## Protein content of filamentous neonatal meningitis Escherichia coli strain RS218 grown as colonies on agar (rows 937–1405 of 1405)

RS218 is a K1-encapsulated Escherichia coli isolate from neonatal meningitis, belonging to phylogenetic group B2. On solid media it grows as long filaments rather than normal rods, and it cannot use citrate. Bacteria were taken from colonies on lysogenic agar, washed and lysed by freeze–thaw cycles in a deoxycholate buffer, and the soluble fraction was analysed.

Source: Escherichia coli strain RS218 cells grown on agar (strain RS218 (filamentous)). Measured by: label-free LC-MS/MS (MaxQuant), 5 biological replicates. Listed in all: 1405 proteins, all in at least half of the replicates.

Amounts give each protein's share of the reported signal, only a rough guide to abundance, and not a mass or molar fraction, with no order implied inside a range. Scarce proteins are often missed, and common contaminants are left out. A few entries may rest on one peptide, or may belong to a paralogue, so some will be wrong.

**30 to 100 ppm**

| symbol | accession | description |
| --- | --- | --- |
| acrB | E2QH56 | Efflux pump membrane transporter |
| ade | B7MFN5 | Adenine deaminase |
| ag43 | A0A418GJK8 | Autotransporter adhesin Ag43 |
| alaA | C3T2A7 | Glutamate-pyruvate aminotransferase AlaA |
| allB | A0A0E0V1G4 | Allantoinase |
| ampD | B7MAN1 | 1,6-anhydro-N-acetylmuramyl-L-alanine amidase AmpD |
| ansA | B7MAX8 | L-asparaginase 1 |
| apaG | C3TR57 | Protein ApaG |
| apaH | A0A2J1BP01 | Bis(5-nucleosyl)-tetraphosphatase, symmetrical |
| araF | B7MCG0 | L-arabinose-binding periplasmic protein |
| artJ | A0A418GXL4 |  |
| asnB | B7MFT0 | asparagine synthase (glutamine-hydrolyzing) |
| astA | A0A2I5SP36 | Arginine N-succinyltransferase |
| baeR | B7ME91 | Transcriptional regulatory protein BaeR |
| bcsB | B7MEN5 | Cyclic di-GMP-binding protein |
| btuR | B7MLU1 | Corrinoid adenosyltransferase |
| cdh | A0A2I5SW56 | CDP-diacylglycerol pyrophosphatase |
| CE10_A16 | A0A0E0VF87 |  |
| cirA | A0A418GDH6 | Catecholate siderophore receptor CirA |
| coaA | C3SIE8 | Pantothenate kinase |
| corC | C3TJ72 | Magnesium and cobalt efflux protein CorC |
| cpdA | A0A418GQQ7 | 3,5-cyclic adenosine monophosphate phosphodiesterase CpdA |
| cpxP | A0A418GRX1 | Periplasmic protein CpxP |
| cspD | W8T531 | Cold shock-like protein CspD |
| csrA | C3SY22 | Carbon storage regulator |
| cysH | A0A418GNB2 | Phosphoadenosine phosphosulfate reductase |
| cysJ | B7ML83 | Sulfite reductase |
| D3C88_20585 | A0A229CK13 | LexA family transcriptional regulator |
| dapF | A0A0J3V8C7 | Diaminopimelate epimerase |
| dgoR | J7QIN6 | D-galactonate catabolism operon transcriptional repressor |
| dlgD | B7MFE1 | 2,3-diketo-L-gulonate reductase |
| dtd | C3SJG2 | D-aminoacyl-tRNA deacylase |
| dxs | A0A0E0V2B1 | 1-deoxy-D-xylulose-5-phosphate synthase |
| ecfG | Q548B4 | Uncharacterized protein YgiM |
| ECS88_0294 | B7MCA7 | NADH-dependent flavin oxidoreductase |
| ECS88_0298 | B7MCB1 | Aldo-keto reductase |
| ECS88_0334 | B7MCE5 | Periplasmic binding protein, substrate ribose (Sugar-binding protein), ABC-type transport system |
| ECS88_0539 | B7ME62 | Repressor protein CI |
| ECS88_1188 | B7MJG1 | Protein TonB |
| ECS88_1355 | B7ML37 | Ybl58 |
| ECS88_2008 | B7MCL0 | Mannosyl-3-phosphoglycerate phosphatase |
| ECS88_2204 | B7MEB7 | Host lysis related protein from prophage |
| elaA | E2QPD3 | Protein ElaA |
| emtA | A0A0E0V4P2 | Endo-type membrane-bound lytic murein transglycosylase A |
| engB | E2QI52 | Probable GTP-binding protein EngB |
| entH | C3TK20 | Proofreading thioesterase EntH |
| epd | A0A2I5SSR6 | D-erythrose-4-phosphate dehydrogenase |
| eutM | W8T8G3 | Bacterial microcompartment shell protein EutM |
| fadH | B7MB16 | 2,4-dienoyl-CoA reductase, NADH and FMN-linked |
| fadL | A0A0H2Z1L2 | Long-chain fatty acid transport protein |
| frmR | E2QGA9 | Transcriptional repressor FrmR |
| ftsA | C3TQK7 | Cell division protein ftsA |
| fucA_2 | E2QQP6 | L-fuculose phosphate aldolase |
| fumB | B7MJZ5 | Fumarate hydratase class I |
| gabT | B7MKD3 | 5-aminovalerate transaminase |
| galR | E2QQV7 | HTH-type transcriptional regulator GalR |
| glcE | B7MA36 | Glycolate oxidase FAD binding subunit |
| glgA | C3SPR7 | Glycogen synthase |
| glmU | A0A234DQ60 | Bifunctional protein GlmU |
| glnP | C3THM7 | Glutamine transport system permease protein GlnP |
| glpR_2 | E2QLP5 | DNA-binding transcriptional regulator YciT |
| gltJ | A0A418H6Z9 |  |
| gmk | E2QH03 | Guanylate kinase |
| gst | B7M9Y9 | Glutathionine S-transferase |
| gutQ | B7MKH7 | Arabinose 5-phosphate isomerase |
| gyrB | B7MGC0 | DNA gyrase subunit B |
| hemD | B7MH65 | Uroporphyrinogen-III synthase |
| hemY | C3SKH2 | Beta-barrel assembly-enhancing protease |
| hisB | A0A0H2Z0C2 | Histidine biosynthesis bifunctional protein HisB |
| hisE | A0A418H4I8 | Histidine biosynthesis bifunctional protein HisIE |
| holC | C3SEY7 | DNA polymerase III chi subunit |
| hscA | A0A0E0V815 | Chaperone protein HscA |
| hybC | C3SUT7 | hydrogenase (acceptor) |
| ibpA | C3SLR2 | Small heat shock protein IbpA |
| ilvN | C3SLY7 | Acetolactate synthase isozyme 1 small subunit |
| iraP | E2QGC7 | Anti-adapter protein IraP |
| iscA | C3SZQ2 | Iron-binding protein IscA |
| lepA | A0A418GWU0 | Elongation factor 4 |
| ligT | B7MBD0 | RNA 2,3-cyclic phosphodiesterase |
| lolD | B7MJA4 | Lipoprotein-releasing system ATP-binding protein LolD |
| malK | C3SHQ2 | Maltose/maltodextrin import ATP-binding protein MalK |
| malY | B7M9X5 | cysteine-S-conjugate beta-lyase |
| manZ | A0A0J3YAP3 | Mannose permease IID component |
| menC | B7MG29 | o-succinylbenzoate synthase |
| menF | B7MG33 | Isochorismate synthase MenF |
| metE | B7MH94 | 5-methyltetrahydropteroyltriglutamate--homocysteine methyltransferase |
| miaA | A0A418H3B9 | tRNA dimethylallyltransferase |
| minC | Q2LD71 | Probable septum site-determining protein MinC |
| mlaD | A0A418G9H7 | Outer membrane lipid asymmetry maintenance protein MlaD |
| mltB | B7MKH0 | Membrane-bound lytic murein transglycosylase B |
| mnmE | B7MGC8 | tRNA modification GTPase MnmE |
| mntR | E2QII4 | Transcriptional regulator MntR |
| moaE | C3THZ2 | Molybdopterin synthase catalytic subunit |
| modE | A0A418H815 |  |
| mrcB | A0A418GQX5 | Penicillin-binding protein 1B |
| msbA | E2QJC5 | Lipid A export ATP-binding/permease protein MsbA |
| mscL | E2QFE7 | Large-conductance mechanosensitive channel |
| mscS | E2QDQ8 | Small-conductance mechanosensitive channel |
| murB | B7MIW3 | UDP-N-acetylenolpyruvoylglucosamine reductase |
| murI | A0A0D6HHS8 | Glutamate racemase |
| murQ | A0A418GBC9 | N-acetylmuramic acid 6-phosphate etherase |
| nagA | B7MFT3 | N-acetylglucosamine-6-phosphate deacetylase |
| nagC | C3TJ37 | Transcriptional regulator |
| nagE | B7MFT5 | Fused N-acetyl glucosamine specific PTS enzymes: IIC component IIB component IIA component |
| nanK | A0A2G9A1D7 | N-acetylmannosamine kinase |
| nanR | A0A0J8XKY4 | Transcriptional regulator NanR |
| nfo | A0A0E0V6V8 | Probable endonuclease 4 |
| nlpE | B7MBH4 | Lipoprotein involved with copper homeostasis and adhesion |
| nlpI | C3SSR7 | Lipoprotein NlpI |
| nmpC | A0A0H2YXU8 | Outer membrane porin protein NmpC |
| nrdA | B7MG00 | Ribonucleoside-diphosphate reductase |
| nrdF | B7MKE9 | Ribonucleoside-diphosphate reductase subunit beta |
| nsrR | C3SG12 | HTH-type transcriptional repressor NsrR |
| nudI | E2QPB6 | Nucleoside triphosphatase NudI |
| nuoH | A0A0E0V785 | NADH-quinone oxidoreductase subunit H |
| ompT | B7MEX2 | Outer membrane protease VII (Outer membrane protein 3b) DLP12 prophage |
| pabC | A0A418GPM3 |  |
| panB | A0A418GSU1 | 3-methyl-2-oxobutanoate hydroxymethyltransferase |
| pdxH | A0A0D8W063 | Pyridoxine/pyridoxamine 5-phosphate oxidase |
| ppc | A0A0E0VCQ2 | Phosphoenolpyruvate carboxylase |
| ppiC | C3SKT7 | Peptidylprolyl isomerase |
| ppsR | C3T7X2 | Phosphoenolpyruvate synthase regulatory protein |
| prkB | A0A418GE25 | Phosphoribulokinase |
| prmB | A0A0H3MMQ3 | 50S ribosomal protein L3 glutamine methyltransferase |
| proW | B7MKF1 | Glycine betaine transporter subunit membrane component of ABC superfamily |
| purM | A0A418GS29 | Phosphoribosylformylglycinamidine cyclo-ligase |
| purU | B7MKY4 | Formyltetrahydrofolate deformylase |
| pyrB | C3SF53 | Aspartate carbamoyltransferase |
| queA | A0A2J1BW08 | S-adenosylmethionine:tRNA ribosyltransferase-isomerase |
| rbn_2 | A0A0D8W5G2 | Ribonuclease BN |
| rcsF | A0A0E0V0N9 | Outer membrane lipoprotein RcsF |
| recR | C3TLB2 | Recombination protein RecR |
| rffA | B7MGK1 | dTDP-4-amino-4,6-dideoxygalactose transaminase |
| rffG | B7MGJ8 | dTDP-glucose 4,6-dehydratase |
| rhlB | E2QHV7 | ATP-dependent RNA helicase RhlB |
| ribB | E2QE73 | 3,4-dihydroxy-2-butanone 4-phosphate synthase |
| rng | C3SRQ7 | Ribonuclease G |
| rsgA | A0A0H2Z6C5 | Putative ribosome biogenesis GTPase RsgA |
| sbcB | B7MDG5 | Exodeoxyribonuclease I |
| sbmC | Q1RPC1 | DNA gyrase inhibitor |
| sbp | B7MI49 | Sulfate-binding protein |
| sdhC | B7MFX7 | Succinate dehydrogenase cytochrome b556 subunit |
| secG | A0A418GL27 |  |
| sfsA | A0A0E0V183 | Sugar fermentation stimulation protein A |
| sgbH | B7MFE8 | 3-dehydro-L-gulonate-6-phosphate decarboxylase |
| sitA | A0A0E0V4Y6 |  |
| sodC | B7MA00 | Superoxide dismutase |
| speG | E2QME8 | Spermidine N(1)-acetyltransferase |
| spy | B7MAV4 | Periplasmic chaperone Spy |
| sseB | B7MLT8 | Rhodanase-like enzyme, sulfur transfer from thiosulfate |
| sufA | B7MAP4 | Fe-S cluster assembly protein |
| sufI | C3SUI2 | Cell division protein FtsP |
| syd | E2QQN9 | Protein Syd |
| tabA_2 | A0A0G9FLE4 | DUF386 domain-containing protein |
| talA | B7MHV6 | Transaldolase |
| tdcE | B7MB44 | Formate acetyltransferase |
| tgt | A0A0E0V0X8 | Queuine tRNA-ribosyltransferase |
| thrA | B7M9R5 | Bifunctional aspartokinase/homoserine dehydrogenase |
| tolC | B7MAB0 | Outer membrane protein TolC |
| topA | B7MLU8 | DNA topoisomerase 1 |
| trpC | B7ML78 | Multifunctional fusion protein |
| truB | A0A418GHY2 | tRNA pseudouridine synthase B |
| ubiG | A0A0D8W339 | Ubiquinone biosynthesis O-methyltransferase |
| waaF | I7AU21 | Lipopolysaccharide heptosyltransferase 2 |
| yafV | B7MC71 | Omega-amidase YafV |
| yaiI | E2QGD2 | UPF0178 protein YaiI |
| yaiL | B7MD19 | Nucleoprotein/polynucleotide-associated enzyme |
| yajD | B7MD68 | Putative HNH nuclease YajD |
| yajI | B7MD70 | Lipoprotein |
| ybaD | C3TM52 | Transcriptional repressor NrdR |
| ybaK | E2QH77 | Cys-tRNA(Pro)/Cys-tRNA(Cys) deacylase |
| ybbL | A0A418H762 |  |
| ybcY | A0A0H2YWJ6 | Methyltransferase type 12 domain-containing protein |
| ybdF | A0A0H3MMP4 | MmcQ/YjbR family DNA-binding protein |
| ybeZ | A0A418GQH5 |  |
| ybgL | A0A2S4A4W3 | UPF0271 protein YbgL |
| ybhK | B7MGN8 | Putative gluconeogenesis factor |
| ybiV | B7MGS9 | Type II HAD phosphatase |
| ycaO | B7MHL4 | YcaO domain-containing protein |
| ycbG | E2QJG0 | Macrodomain Ter protein |
| yccJ | C3TF27 | Cytoplasmic protein YccJ |
| yccX | A0A0E0V3L3 | Acylphosphatase |
| ydhQ | B7MA18 | Pertactin central region domain-containing protein |
| ydiJ | B7MAP7 | D-2-hydroxyglutarate dehydrogenase |
| ydiZ | E2QMT3 |  |
| ydjY | B7MAW2 | 4Fe-4S ferredoxin-type domain-containing protein |
| yeaE | B7MAZ2 | Oxidoreductase |
| yeaO | B7MBK1 | DUF488 domain-containing protein |
| yebY | B7MBP7 | Periplasmic or exported protein |
| yegP | B7ME92 | UPF0339 protein YegP |
| yeiC | A0A418H328 |  |
| yeiE | C3T3W8 |  |
| yejA | B7MF92 | Oligopeptide transporter subunit periplasmic-binding component of ABC superfamily transporter |
| yfbR | E2QPF2 | 5-deoxynucleotidase YfbR |
| yfcE | B7MG64 | Phosphoesterase |
| yfcF | B7MG65 | Enzyme |
| yfcL | E2QPI6 | Protein |
| yfhJ | C3SZS2 |  |
| yfiH | B7MIT3 | Laccase domain protein |
| ygcF | Q6EVL6 | 7-carboxy-7-deazaguanine synthase |
| ygdK | B7MLD2 | Sulfur acceptor protein CsdE |
| ygiF | B7MAD0 | Adenylate cyclase |
| ygiW | C3SUG2 | Protein YgiW |
| yhbN | C3SS92 | Lipopolysaccharide export system protein LptA |
| yhcH | A0A418GHL2 |  |
| yhdE | E2QES3 | Maf-like protein YceF |
| yicC | E2QGZ9 | Putative alpha helix protein |
| yidC | A0A0E0VBX3 | Membrane protein insertase YidC |
| yjbQ | B7MJS3 | Thiamin phosphate synthase |
| yjgD | C3SF07 | Regulator of ribonuclease activity B |
| yjjX | A0A0D6HVI6 | Non-canonical purine NTP phosphatase |
| ymbA | B7MHQ4 | Intermembrane transport lipoprotein PqiC |
| ymdB | C3TEL7 | O-acetyl-ADP-ribose deacetylase |
| yneI | B7MMY9 | Aldehyde dehydrogenase |
| ypfJ | C3T0E2 | Neutral zinc metallopeptidase |
| yrbH | C3SSA7 | Arabinose 5-phosphate isomerase |
| ytfB | B7MLL9 | Cell envelope opacity-associated protein |
| zapA | C3SVN7 | Cell division protein ZapA |
| zur | B7MJ36 | Zinc uptake regulation protein |

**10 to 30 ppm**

| symbol | accession | description |
| --- | --- | --- |
| A2J79_002721 | O87503 | Class I SAM-dependent methyltransferase |
| acrR | C3TLF2 | AcrAB operon repressor |
| agaA | A0A0D6HAN8 | N-acetylglucosamine-6-phosphate deacetylase |
| ais | E2QPB7 | Lipopolysaccharide core heptose(II)-phosphate phosphatase |
| alsB | B7MJW3 | D-allose-binding periplasmic protein |
| aroC | A0A2J1BSS6 | Chorismate synthase |
| aroH | C3T7X0 | Phospho-2-dehydro-3-deoxyheptonate aldolase |
| artP | C3TGX2 | Arginine transport ATP-binding protein ArtP |
| atpB | E2QHS6 | ATP synthase subunit a |
| birA | B7MIW4 | Bifunctional ligase/repressor BirA |
| blc | E2QK88 | Outer membrane lipoprotein Blc |
| C0P57_005147 | A0A2J1BXP3 | Helix-turn-helix domain-containing protein |
| cca | A0A2I5STH8 | Multifunctional CCA protein |
| ccmG | C3T3E2 |  |
| CE10_1750 | A0A0E0V4S0 |  |
| CE10_A10 | A0A0E0VE48 |  |
| chbG | A0A327I6H3 | Chitooligosaccharide deacetylase |
| cld | A0A0H3MEV8 | Chain length determinant protein |
| clpX | A0A0E0V187 | ATP-dependent Clp protease ATP-binding subunit ClpX |
| coaE | B7MAM5 | Dephospho-CoA kinase |
| csdA | B7MLD1 | cysteine desulfurase |
| cysB | C3TC57 |  |
| cysG | A0A2I5SUF3 | Siroheme synthase |
| D3C88_05510 | A0A2G9A391 | Fimbrial chaperone protein FimC |
| D3C88_15835 | A0A418GJ96 | Beta-barrel assembly-enhancing protease |
| D3C88_32240 | A0A418GAD6 | Protease 3 |
| dgoA_2 | A0A0D6J0M2 | 2-dehydro-3-deoxy-6-phosphogalactonate aldolase |
| dmsA | A0A418GBJ9 |  |
| dmsD | A0A418H9U5 | Tat proofreading chaperone DmsD |
| dppF | B7MEP8 | Dipeptide transporter ATP-binding component of ABC superfamily |
| dsbG | A0A418GJ88 | Thiol:disulfide interchange protein |
| ECS88_0492 | B7ME16 | Uncharacterized protein |
| ECS88_2938 | A0A418GD45 | Alkyl hydroperoxide reductase AhpD |
| ECS88_3917 | B7MEK7 | NAD(P)-binding domain-containing protein |
| ECS88_4273 | B7MHB0 | Isochorismatase-like domain-containing protein |
| ECS88_4323 | A0A418GWU3 | Sulfofructose kinase |
| eptB | B7MEQ3 | Kdo(2)-lipid A phosphoethanolamine 7''-transferase |
| eutL | B7MHU0 | Bacterial microcompartment shell protein EutL |
| exbB | C3SUN2 | Biopolymer transport protein ExbB |
| exuR | B7MB27 | Exu regulon transcriptional regulator |
| fbaA_2 | C5J5A7 | Class II ketose-1,6-biphosphate aldolase |
| fdhD | C3SJC7 | Protein FdhD |
| fhuD_1 | A0A066SXA3 | ABC transporter substrate-binding protein |
| fis | C3SRI7 | DNA-binding protein Fis |
| ftsE | B7MDV3 | Cell division ATP-binding protein FtsE |
| gabD | B7MKD2 | Succinate-semialdehyde dehydrogenase I, NADP-dependent |
| galS | E2QP17 | DNA-binding transcriptional regulator GalS |
| garR | B7MB50 | 2-hydroxy-3-oxopropionate reductase |
| gatB_1 | E4UEC6 | PTS sugar transporter subunit IIB |
| ghrA | A0A2I5SLW7 | Glyoxylate/hydroxypyruvate reductase A |
| glcC | B7MA38 | Glc operon transcriptional activator |
| glgP | A0A418GV39 | Alpha-1,4 glucan phosphorylase |
| glpD | B7MDQ2 | Glycerol-3-phosphate dehydrogenase |
| gltK | A0A418GQK3 | Glutamate/aspartate import permease protein GltK |
| gppA | B7MGI9 | Guanosine-5'-triphosphate,3'-diphosphate pyrophosphatase |
| gsk | C3TL87 | Guanosine-inosine kinase |
| guaD | B7MM70 | Guanine deaminase |
| hemF | A0A418H8E9 | Oxygen-dependent coproporphyrinogen-III oxidase |
| hflX | A0A0H2Z667 | GTPase HflX |
| higA-2 | E2QIR9 | Antitoxin HigA-2 |
| hisG | A0A0E0V7Q1 | ATP phosphoribosyltransferase |
| holD | C3SE92 | DNA polymerase III subunit psi |
| hslR | C3SQ47 | Heat shock protein 15 |
| hypE | B7MKK1 | Carbamoyl phosphate phosphatase, hydrogenase 3 maturation protein |
| iaaA | B7MGT5 | Isoaspartyl peptidase |
| iadA | W8SUU9 | Isoaspartyl dipeptidase |
| ispA | E2QGG5 | (2E,6E)-farnesyl diphosphate synthase |
| ispE | A0A0E0V3R3 | 4-diphosphocytidyl-2-C-methyl-D-erythritol kinase |
| kch | B7ML03 | Voltage-gated potassium channel |
| kpsE | Q4FBB9 | Capsule polysaccharide export inner-membrane protein KpsE |
| ksgA | A0A0D8VNA0 | Ribosomal RNA small subunit methyltransferase A |
| lamB | E2QJ66 | Maltoporin |
| lgt | A0A418H684 | Prolipoprotein diacylglyceryl transferase |
| lldD | A0A0E0VBF3 | L-lactate dehydrogenase |
| lptE | A0A418GAA5 | LPS-assembly lipoprotein LptE |
| lpxD | B7MBG0 | UDP-3-O-(3-hydroxymyristoyl)glucosamine N-acyltransferase |
| lysA | B7MM44 | Diaminopimelate decarboxylase |
| maa | B7MDY1 | Maltose O-acetyltransferase |
| mazG | B7MLA2 | Nucleoside triphosphate pyrophosphohydrolase |
| melA | E2QK11 | Alpha-galactosidase |
| mepA | A0A418H391 | Penicillin-insensitive murein endopeptidase |
| metB | B7MI71 | Cystathionine gamma-synthase |
| metJ | C3SIU2 | Met repressor |
| mlaF | C3SSB7 |  |
| moaD | B7MGP2 | Molybdopterin synthase sulfur carrier subunit |
| mobB | B7MHD6 | Molybdopterin-guanine dinucleotide biosynthesis protein B |
| moeB | A0A418GKC1 | Molybdopterin-synthase adenylyltransferase MoeB |
| msyB | E2QJT5 | Acidic protein MsyB |
| murG | A0A2I5SJB2 | UDP-N-acetylglucosamine--N-acetylmuramyl-(pentapeptide) pyrophosphoryl-undecaprenol N-acetylglucosamine transferase |
| mutT | A0A418H6A3 |  |
| nemA | B7MA04 | N-ethylmaleimide reductase, FMN-linked |
| nuoA | C3T2B2 | NADH-quinone oxidoreductase subunit A |
| nupC | E2QPN5 | Nucleoside permease |
| obgE | A0A418GXA6 |  |
| ogt | B7MM11 | Methylated-DNA--protein-cysteine methyltransferase |
| oppB | B7MKZ6 | Oligopeptide transport system permease protein OppB |
| pabB | A0A418GHP8 |  |
| pdeL | E2QG83 | cyclic-guanylate-specific phosphodiesterase |
| pdxJ | E2QQ24 | Pyridoxine 5-phosphate synthase |
| pitA | C3SNZ7 | Phosphate transporter |
| plsB | A0A2T3T8A3 | Glycerol-3-phosphate acyltransferase |
| potA | B7MJB3 | Spermidine/putrescine import ATP-binding protein PotA |
| proV | B7MKF0 | Quaternary amine transport ATP-binding protein |
| pssA | E2QQ45 | CDP-diacylglycerol--serine O-phosphatidyltransferase |
| ptsG | B7MJ88 | PTS system glucose-specific EIICB component |
| purF | C3T202 | Amidophosphoribosyltransferase |
| purR | E2QMM1 | HTH-type transcriptional repressor PurR |
| qseB | E2QE43 | Transcriptional regulatory protein QseB |
| relA | A0A418H104 |  |
| rffH | J7QAP8 | Glucose-1-phosphate thymidylyltransferase |
| rlmH | C3TJI2 | Ribosomal RNA large subunit methyltransferase H |
| rna | B7MF24 | Ribonuclease I |
| rnc | C3SZ62 | Ribonuclease 3 |
| rnt | B7MA06 | Ribonuclease T |
| rob | B7MNK5 | Right origin-binding protein |
| rsd | A0A0E0VE42 | Regulator of sigma D |
| sdhE | C3SVU7 | FAD assembly factor SdhE |
| secY | C3SR42 | Protein translocase subunit SecY |
| slmA | A0A0E0VBE8 | Nucleoid occlusion factor SlmA |
| speD | A0A0E0V0G5 | S-adenosylmethionine decarboxylase proenzyme |
| srmB | C3SZ18 | ATP-dependent RNA helicase SrmB |
| ssnA | B7MM66 | Chlorohydrolase/aminohydrolase |
| sufD | A0A418GEX0 |  |
| tam | B7MMY3 | Trans-aconitate 2-methyltransferase |
| tatB | B7MHC4 | Sec-independent protein translocase protein TatB |
| tatD | B7MHC6 | Tat-linked quality control protein TatD |
| tesB | B7MDB1 | Acyl-CoA thioesterase 2 |
| tktB | B7MHV7 | Transketolase |
| tolQ | B7MFZ0 | Tol-Pal system protein TolQ |
| treF | A0A418GDK3 | Cytoplasmic trehalase |
| trmA | B7MIA5 | tRNA/tmRNA (uracil-C(5))-methyltransferase |
| trmD | C3SYQ2 | tRNA (guanine-N(1)-)-methyltransferase |
| trpR | E2QLF4 | Trp operon repressor |
| tyrA | B7MIT8 | T-protein |
| ubiD | J7R864 | 3-octaprenyl-4-hydroxybenzoate carboxy-lyase |
| ubiF | B7MFS8 | 2-octaprenyl-3-methyl-6-methoxy-1,4-benzoquinol oxygenase |
| uidR | C3T912 | DNA-binding transcriptional regulator UidR |
| uvrA | C3SHF7 | UvrABC system protein A |
| uvrB | A0A0E0V344 | UvrABC system protein B |
| uxaA | A0A418H6B8 |  |
| vacJ | Q6KCW9 | Lipoprotein |
| wzzE | E2QHW1 | ECA polysaccharide chain length modulation protein |
| xylB | B7MES0 | Xylulose kinase |
| yabB | C3TQS2 | Transcriptional regulator MraZ |
| yacG | C3TQH2 | DNA gyrase inhibitor YacG |
| yaeQ | E2QFB8 | YaeQ family protein |
| yafE | B7MBI6 | S-adenosyl-L-methionine-dependent methyltransferase |
| yahK | B7MCE9 | Oxidoreductase, Zn-dependent and NAD(P)-binding |
| yahO | D3Y361 | Protein |
| yaiW | B7MD37 | Lipoprotein |
| ybbK | A0A418H7G4 |  |
| ybcJ | E2QHB9 | RNA-binding protein |
| ybdL | A0A0H2YX04 | Aminotransferase |
| ybeB | E2QHJ7 | Ribosomal silencing factor RsfS |
| ybfE | W8SQK9 | LexA regulated protein |
| ybgC | C3TII7 | Acyl-CoA thioester hydrolase YbgC |
| ybhA | A0A418GFZ8 |  |
| ybhG | A0A0E0V2B0 | UPF0194 membrane protein YbhG |
| ybjQ | A0A418GME8 | UPF0145 protein YbjQ |
| ycbJ | B7MHM8 | Aminoglycoside phosphotransferase domain-containing protein |
| ycbX | B7MHP9 | 2Fe-2S cluster-containing protein |
| ycfC | E2QKL5 | High frequency lysogenization protein HflD |
| ycjX | B7MLZ7 | YcjX family protein |
| ydjN | A0A418GWX6 |  |
| yegQ | B7ME97 | tRNA hydroxylation protein P |
| yehS | B7MEH8 | Uncharacterized protein |
| yfaY | B7MG16 | CinA-like protein |
| yfbM | B7MG39 | Protein yfbM |
| yfcH | B7MG68 | Epimerase family protein YfcH |
| yfdQ | B7ME59 | CPS-53 (KpLE1) prophage protein |
| yfdZ | B7MH39 | Aminotransferase, PLP-dependent |
| yfeD | C3T172 | DNA-binding transcriptional regulator |
| yfhG | B7MIN9 | Lipoprotein |
| yfiF | B7MIR6 | Uncharacterized tRNA/rRNA methyltransferase YfiF |
| ygeR | A0A0H2Z244 | Lipoportein |
| ygeW | E2QQX1 | Knotted carbamoyltransferase YgeW |
| yggU | E2QDU2 | UPF0235 protein YggU |
| yggW | A0A418H798 |  |
| yghZ | B7MA66 | L-glyceraldehyde 3-phosphate reductase |
| yhbW | B7MB81 | Luciferase-like monooxygenase |
| yhhM | E2QFX1 | DUF2500 domain-containing protein |
| yiaO | B7MFE6 | Transporter |
| yieP | B7MGH5 | Transcriptional regulator |
| yigB | B7MH76 | Hydrolase |
| yjbC | B7MJ12 | Pseudouridine synthase |
| yjdC | E2QK72 | Transcriptional regulator |
| yjhT | B7MMJ9 | N-acetylneuraminate epimerase |
| yjjI | A0A0H2Z5P2 | YjjI |
| yjtD | B7MNL1 | tRNA (cytidine/uridine-2-O-)-methyltransferase TrmJ |
| ykgE | B7MCC0 | Hydroxyacid oxidoreductase (Fe-S centre) |
| ymfK | B7MJQ7 | Repressor protein phage e14 e14 prophage |
| yodD | E2QNE7 | DUF2525 domain-containing protein |
| ypdB | A0A2U9KU11 |  |
| ypeA | A0A418GI59 | Acetyltransferase YpeA |
| ypfH | A0A418H1L2 |  |
| yqeF | B7MM50 | Acetyl-CoA acetyltransferase |
| yqgF | E2QDT8 | Putative Holliday junction resolvase |
| yqiA | C3SUD7 | Esterase YqiA |
| yqjI | B7MB06 | Transcriptional regulator |
| yraL | B7MB67 | Ribosomal RNA small subunit methyltransferase I |
| yraR | E2QEI8 | NAD(P)H-binding protein |

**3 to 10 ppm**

| gene name | accession |
| --- | --- |
| agaS | B7MB61 |
| ampE | B7MAN2 |
| APECO1_2014 | A0A0H2Z6A2 |
| argG | A0A234GIW3 |
| arsC | B7MEJ8 |
| cmoB | A0A418GEW7 |
| corA | C3SKB2 |
| D3C88_03590 | A0A418GR35 |
| der | A0A2G8ZRP8 |
| efeB | B7MIG5 |
| era | A0A418GDB9 |
| fadI | E2QPK2 |
| fnr | C3TBD2 |
| fucK | A0A234GJQ0 |
| fucR | B7MLC6 |
| glgX | B7MDR6 |
| glpB | A0A418GDR9 |
| gss | A0A418GCQ7 |
| hemH | A0A066T603 |
| ilvA | B7MGI4 |
| lolC | A0A418GRN6 |
| metA | A0A0E0VCU4 |
| mfd | B7MJA1 |
| mglA | A0A418GQK0 |
| nudC | A0A1V2T515 |
| ompC | B7MFC8 |
| pdhR | C3TQB7 |
| pstB | B7TYI3 |
| rffC | A0A0H3MJH2 |
| rne | B7MJ72 |
| rnhA | A0A418H9P3 |
| rseA | B7MIQ7 |
| rutR | B7MIG0 |
| senB | A0A0E0VF89 |
| sfaS | Q53297 |
| ulaC | E2QKC9 |
| yaeL | B7MBF7 |
| yafO | B7MC83 |
| ycfQ | B7MJ98 |
| ydiU | A0A418GVM0 |
| ydiV | B7MAR8 |
| yecE | B7MBS7 |
| yhgF | B7MDN3 |
| ymjC | B7MM03 |
| yrdD | B7MCP9 |
| yrfG | B7MDM4 |
| ytfE | A0A0G3JUJ1 |

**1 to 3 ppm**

| gene | accession | protein |
| --- | --- | --- |
| ftn | C3T582 | Ferritin |
| yjjV | A0A418H864 |  |